## MNS1 Meiosis-specific nuclear structural protein 1, Homo sapiens

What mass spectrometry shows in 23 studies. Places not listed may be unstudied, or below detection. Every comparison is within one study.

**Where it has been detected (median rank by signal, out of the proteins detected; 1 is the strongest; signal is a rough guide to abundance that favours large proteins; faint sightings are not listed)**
• hCMEC/D3 cells	rank 590 of 3200 (1 study)
• aortic endothelial cells	rank 840 of 3700 (1 study)
• sperm	rank 900 of 4000 (7 studies, 290 to 1700)
• epithelium overlying fibroblastic foci	rank 730 of 2500 (1 study)
• fibroblastic foci	rank 870 of 2700 (1 study)
• nasal epithelium ALI culture	rank 1300 of 4300 (1 study)
• nasal epithelium ALI culture (Homo sapiens with Severe acute respiratory syndrome coronavirus 2)	rank 1400 of 4300 (1 study)
• appendix	rank 1400 of 2000 (1 study)
• mesenchymal stem cells	rank 2500 of 6300 (1 study)
• honeycomb cyst airway	rank 2000 of 3500 (1 study)
• NB4 cells	rank 3000 of 6000 (1 study)
• 1321N1 cells	rank 7400 of 11000 (1 study)

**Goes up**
• human ASC/TERT1 adipose-derived mesenchymal stem cells carrying a control shRNA vector | osteogenic induction for 14 days vs growth medium (day 0), control shRNA cells | quantified only in shCtrl day 14 (n=3)

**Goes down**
• human A431 epidermoid carcinoma cells | gefitinib (48 h) vs untreated, both with control siRNA | 1.3-fold (n=3)
• human A431 epidermoid carcinoma cells | gefitinib (48 h) vs untreated, both with BCL6 siRNA | 1.5-fold (n=3)
• human HEK cells with inducible His-tagged AFG3L2 | doxycycline-induced AFG3L2 E408Q vs uninduced (DMSO) | 1.6-fold (n=5)
• H9 human embryonic stem cells differentiating into induced neurons by NGN2 induction | day 1 vs day 0 of neuronal differentiation | 1.9-fold (n=2)
• H9 human embryonic stem cells differentiating into induced neurons by NGN2 induction | day 2 vs day 0 of neuronal differentiation | 2.1-fold (n=2)
• H9 human embryonic stem cells differentiating into induced neurons by NGN2 induction | day 4 vs day 0 of neuronal differentiation | 1.6-fold (n=2)
• H9 human embryonic stem cells differentiating into induced neurons by NGN2 induction | day 6 vs day 0 of neuronal differentiation | 1.7-fold (n=2); this study has 3 more such comparisons
• human KASUMI-2 acute lymphoblastic leukemia cells | triciribine (24 h) vs DMSO (24 h) | 1.3-fold (n=4)
• human NCI-H1944 lung adenocarcinoma cells | IFN-γ (24 h) vs no IFN-γ, both with PTP4A1 siRNA | 1.4-fold (n=3)
• human NCI-H1944 lung adenocarcinoma cells | IFN-γ (48 h) vs no IFN-γ, both with PTP4A1 siRNA | 1.7-fold (n=3)
• human SEM B-cell acute lymphoblastic leukemia cells carrying an auxin-inducible degron on CTCF | CTCF degradation by IAA (48 h) vs untreated | 1.5-fold (n=3)

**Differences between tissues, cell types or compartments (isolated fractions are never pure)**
• laser-microdissected epithelial cells from human fallopian tube lesions and high-grade serous carcinoma | FOXJ1-positive vs FOXJ1-negative epithelium | 1.6-fold higher (n=25)